EGM_04289 (Bifunctional purine biosynthesis protein ATIC), Macaca fascicularis [G7PLD3]

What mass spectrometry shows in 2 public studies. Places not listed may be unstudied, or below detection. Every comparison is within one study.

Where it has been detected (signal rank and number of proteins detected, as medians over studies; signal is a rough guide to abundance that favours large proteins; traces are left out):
liver | #730 of 4300 (1 study)
spinal cord | #1000 of 5200 (1 study)
cerebral cortex | #1600 of 5300 (1 study)